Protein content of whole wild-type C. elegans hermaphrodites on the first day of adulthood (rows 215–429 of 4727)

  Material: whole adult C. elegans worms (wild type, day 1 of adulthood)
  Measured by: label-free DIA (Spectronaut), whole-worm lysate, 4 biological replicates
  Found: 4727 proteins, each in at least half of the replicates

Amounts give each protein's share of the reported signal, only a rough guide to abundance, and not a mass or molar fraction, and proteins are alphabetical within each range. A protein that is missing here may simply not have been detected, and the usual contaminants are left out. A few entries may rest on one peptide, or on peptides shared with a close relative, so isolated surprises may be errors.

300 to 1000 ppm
  acaa-2, ACetyl-CoA Acyltransferase 2 homolog
  aco-1, Cytoplasmic aconitate hydratase
  alh-9, Putative aldehyde dehydrogenase family 7 member A1 homolog
  ard-1, Alcohol/Ribitol Dehydrogenase family
  arf-1, ADP-ribosylation factor 1-like 2
  asb-2, ATP synthase F(0) complex subunit B2, mitochondrial
  asp-2, ASpartyl Protease
  asp-3, Aspartic protease 3
  asp-5, ASpartyl Protease
  asp-6, Aspartic protease 6
  atn-1, Alpha-actinin, sarcomeric
  B0495.7, Putative endoplasmic reticulum metallopeptidase 1-A
  C07D8.6, NADP-dependent oxidoreductase domain-containing protein
  C08F8.9, Uncharacterized protein
  C10G8.4, TIL domain-containing protein
  C14B9.10, Complex III subunit 9
  C15H9.9, Protein sleepless
  C31C9.2, D-3-phosphoglycerate dehydrogenase
  C35B1.5, Thioredoxin domain-containing protein
  C44E4.4, Lupus La protein
  C45B2.1, Neuropeptide-Like Protein
  C49G7.3, ShKT domain-containing protein
  calu-1, CALUmenin (Calcium-binding protein) homolog
  car-1, Protein LSM14 homolog car-1
  cct-2, T-complex protein 1 subunit beta
  cct-6, T-complex protein 1 subunit zeta
  cct-7, Chaperonin Containing TCP-1
  cdc-48.2, Transitional endoplasmic reticulum ATPase homolog 2
  CELE_D1054.10, DUF1525 domain-containing protein
  CELE_F23C8.5, Electron transfer flavoprotein subunit beta
  CELE_F29B9.11, Cytochrome c oxidase polypeptide VIIc
  CELE_F35D11.4, CYTH domain-containing protein
  CELE_F44E5.4, Heat shock protein 70
  CELE_F45H10.3, NADH dehydrogenase [ubiquinone] 1 alpha subcomplex subunit 7
  CELE_F52A8.1, Uncharacterized protein
  CELE_F54D5.4, DUF19 domain-containing protein
  CELE_F55H12.4, DB domain-containing protein
  CELE_F57F5.1, Peptidase C1A papain C-terminal domain-containing protein
  CELE_F59C6.5, NADH dehydrogenase [ubiquinone] 1 beta subcomplex subunit 10
  CELE_K03E5.2, CaLponIn-liKe proteins
  CELE_M02H5.8, 30S ribosomal protein S15
  CELE_R04F11.2, ATP synthase F(0) complex subunit e, mitochondrial
  CELE_R06C1.4, RRM domain-containing protein
  CELE_R07H5.8, Adenosine kinase
  CELE_T02H6.11, Cytochrome b-c1 complex subunit 7
  CELE_T03F1.11, EF-hand domain-containing protein
  CELE_T12D8.5, Secreted protein
  CELE_T19B10.2, DUF19 domain-containing protein
  CELE_T21H3.1, Fungal lipase-type domain-containing protein
  CELE_T22F3.3, Alpha-1,4 glucan phosphorylase
  CELE_T23E7.2, Aggrecan core protein
  CELE_T27E9.2, Cytochrome b-c1 complex subunit 6
  CELE_W05H9.1, Lysosome-Related Organelle protein
  CELE_W08E12.7, Peptidase M24 domain-containing protein
  CELE_W10C8.5, arginine kinase
  CELE_Y38F2AR.9, Protein transport protein Sec61 subunit beta
  CELE_Y53G8AL.2, NADH dehydrogenase [ubiquinone] 1 alpha subcomplex subunit 9, mitochondrial
  CELE_Y54F10AM.5, NADH dehydrogenase [ubiquinone] 1 alpha subcomplex subunit 8
  CELE_Y63D3A.7, NADH dehydrogenase [ubiquinone] 1 alpha subcomplex subunit 2
  CELE_Y71H2AM.5, Cytochrome oxidase c subunit VIb
  CELE_ZK809.3, NADH dehydrogenase [ubiquinone] 1 beta subcomplex subunit 6
  cey-2, C. Elegans Y-box
  cgh-1, ATP-dependent RNA helicase cgh-1
  chch-3, MICOS complex subunit MIC19
  che-10, Rootletin
  cisd-1, CDGSH Iron Sulfur Domain protein homolog
  cmd-1, Calmodulin
  cox-5A, Cytochrome c oxidase subunit 5A, mitochondrial
  cox-6A, Cytochrome c oxidase subunit 6A, mitochondrial
  cpl-1, Cathepsin L-like
  cri-3, Conserved regulator of innate immunity protein 3
  csq-1, Calsequestrin
  ctc-2, Cytochrome c oxidase subunit 2
  ctsa-1.2, Serine carboxypeptidase ctsa-1.2
  daf-41, Co-chaperone protein daf-41
  dct-18, DAF-16/FOXO Controlled, germline Tumor affecting
  dlat-1, Dihydrolipoyllysine-residue acetyltransferase component of pyruvate dehydrogenase complex, mitochondrial
  dld-1, Dihydrolipoyl dehydrogenase, mitochondrial
  dod-19, Downstream Of DAF-16 (Regulated by DAF-16)
  ech-6, Probable enoyl-CoA hydratase, mitochondrial
  eef-1B.2, Probable elongation factor 1-beta/1-delta 2
  eif-3.j, Eukaryotic Initiation Factor
  eif-6, Eukaryotic translation initiation factor 6
  enpl-1, Endoplasmin homolog
  erm-1, Moesin/ezrin/radixin homolog 1
  F37C4.5, Protein F37C4.5
  F37H8.5, GILT-like protein F37H8.5
  F40A3.3, Phosphatidylethanolamine-binding protein homolog F40A3.3
  fah-1, Fumarylacetoacetase
  fbp-1, Fructose-1,6-BiPhosphatase
  fib-1, rRNA 2'-O-methyltransferase fibrillarin
  fipr-21, FIP (Fungus-Induced Protein) Related
  fln-1, FiLamiN (Actin binding protein) homolog
  gana-1, GAlactosidase/N-Acetylgalactosaminidase
  gcsh-2, Glycine cleavage system H protein
  gdi-1, Rab GDP dissociation inhibitor
  gln-3, Glutamine synthetase
  glrx-10, Glutaredoxin-1
  got-2.2, Aspartate aminotransferase
  gpc-2, G Protein, Gamma subunit
  gpd-3, Glyceraldehyde-3-phosphate dehydrogenase 3
  grd-5, GRounDhog (Hedgehog-like family)
  gst-1, Glutathione S-transferase P
  gtbp-1, Ras GTPase-activating protein-binding protein gtbp-1
  hadb-1, Probable 3-ketoacyl-CoA thiolase
  haf-4, HAlF transporter (PGP related)
  hip-1, Hsp-70 Interacting Protein homolog
  his-41/his-48, Probable histone H2B 3
  hrpa-1, Heterogeneous nuclear ribonucleoprotein A1
  hsp-12.2, Heat shock protein Hsp-12.2
  idha-1, Probable isocitrate dehydrogenase [NAD] subunit alpha, mitochondrial
  ifa-1, Intermediate filament protein ifa-1
  irg-7, Protein irg-7
  K12H4.7, Putative serine protease K12H4.7
  kars-1, Lysine--tRNA ligase
  kat-1, Acetyl-CoA acetyltransferase homolog, mitochondrial
  ketn-1, Kettin homolog
  lap-2, Putative aminopeptidase W07G4.4
  lbp-1, Fatty acid-binding protein homolog 1
  lbp-2, Fatty acid-binding protein homolog 2
  lbp-9, Lipid Binding Protein
  ldp-1, Lipid droplet localized protein
  lea-1, Plant Late Embryo Abundant (LEA) related
  lec-3, 32 kDa beta-galactoside-binding lectin lec-3
  lec-5, Galectin
  lec-8, Probable galaptin lec-8
  let-754, Adenylate kinase
  let-767, Very-long-chain 3-oxooacyl-coA reductase let-767
  lys-1, Lysozyme-like protein 1
  mif-1, MIF (Macrophage migration Inhibitory Factor) related
  mig-6, Papilin
  mthf-1, Probable methylenetetrahydrofolate reductase (NADPH)
  mup-2, Troponin T
  myo-1, Myosin-1
  myo-2, Myosin-2
  myo-3, Myosin-3
  ndua-12, Probable NADH dehydrogenase [ubiquinone] 1 alpha subcomplex subunit 12
  ndua-5, Probable NADH dehydrogenase [ubiquinone] 1 alpha subcomplex subunit 5
  nduf-7, Probable NADH dehydrogenase [ubiquinone] iron-sulfur protein 7, mitochondrial
  nduv-2, Probable NADH dehydrogenase [ubiquinone] flavoprotein 2, mitochondrial
  nep-17, NEPrilysin metallopeptidase family
  nlp-24, Neuropeptide-Like Protein
  nlt-1, Non-specific lipid-transfer protein-like 1
  nola-3, Putative H/ACA ribonucleoprotein complex subunit 3
  npa-1, Nematode Polyprotein Allergen related
  oatr-1, Probable ornithine aminotransferase, mitochondrial
  ogdh-1, 2-oxoglutarate dehydrogenase, mitochondrial
  ola-1, Obg-like ATPase 1
  pab-1, Polyadenylate-binding protein
  pars-1, Prolyl Amino-acyl tRNA Synthetase
  pas-1, Proteasome subunit alpha type-6
  pas-4, Proteasome subunit alpha type-7
  pat-10, Paralysed Arrest at Two-fold
  pbs-2, Proteasome subunit beta type
  pcca-1, Propionyl-CoA carboxylase alpha chain, mitochondrial
  pccb-1, Propionyl Coenzyme A Carboxylase Beta subunit
  pck-1, Phosphoenolypyruvate CarboxyKinase
  pdha-1, Probable pyruvate dehydrogenase E1 component subunit alpha, mitochondrial
  pdi-1, Protein disulfide-isomerase 1
  perm-2, PERMeable eggshell
  perm-4, PERMeable eggshell
  pes-9, Patterned Expression Site
  pfn-1, Profilin-1
  pgk-1, Probable phosphoglycerate kinase
  phb-1, Mitochondrial prohibitin complex protein 1
  phb-2, Mitochondrial prohibitin complex protein 2
  pmt-2, Phosphoethanolamine N-methyltransferase 2
  prdx-3, Probable peroxiredoxin prdx-3
  prp-21, Pre-RNA processing 21
  R53.4, Putative ATP synthase subunit f, mitochondrial
  rab-1, RAB family
  ril-1, RNAi-Induced Longevity
  rla-2, Ribosomal protein, Large subunit, Acidic (P1)
  rmd-2, Regulator of Microtubule Dynamics
  rpl-11.2, Large ribosomal subunit protein uL5B
  rpl-18A, Large ribosomal subunit protein eL20
  rpl-23A.1, Large ribosomal subunit protein uL23A
  rpl-27, Large ribosomal subunit protein eL27
  rpl-35A, Large ribosomal subunit protein eL33
  rpl-37A, Large ribosomal subunit protein eL43
  rpl-38, Large ribosomal subunit protein eL38
  rpl-39, Large ribosomal subunit protein eL39
  rpl-4, Large ribosomal subunit protein uL4
  rps-11, Ribosomal Protein, Small subunit
  rps-17, Small ribosomal subunit protein eS17
  rps-24, Ribosomal Protein, Small subunit
  rps-27, Small ribosomal subunit protein eS27
  rps-29, Ribosomal Protein, Small subunit
  rsp-3, Probable splicing factor, arginine/serine-rich 3
  sdha-1, Succinate dehydrogenase [ubiquinone] flavoprotein subunit, mitochondrial
  sdhb-1, Succinate dehydrogenase [ubiquinone] iron-sulfur subunit, mitochondrial
  sec-61, Yeast SEC homolog
  snr-7, Probable small nuclear ribonucleoprotein G
  sod-2, Superoxide dismutase [Mn] 1, mitochondrial
  sqd-1, Homologous to Drosophila SQD (Squid) protein
  ssp-10, Sperm-specific class P protein 10
  sucl-1, Succinate--CoA ligase [ADP/GDP-forming] subunit alpha, mitochondrial
  T19H12.2, Acidic leucine-rich nuclear phosphoprotein 32-related protein 2
  tald-1, Transaldolase
  tba-7, Tubulin alpha chain
  tbb-1, Tubulin beta chain
  tnc-2, Troponin C, isoform 2
  trap-1, TRanslocon-Associated Protein
  trap-2, Translocon-associated protein subunit beta
  tsn-1, Tudor Staphylococcal Nuclease homolog
  ttr-2, Transthyretin-like protein 2
  ttr-46, Transthyretin-like protein 46
  tufm-1, Elongation factor Tu homologue
  uba-1, UBA (Human ubiquitin) related
  ule-4, UPF0375 protein ule-4
  vha-2, V-type proton ATPase 16 kDa proteolipid subunit 2/3
  vig-1, VIG (Drosophila Vasa Intronic Gene) ortholog
  vit-1, Vitellogenin-1
  vit-3, Vitellogenin-3
  yop-1, Receptor expression-enhancing protein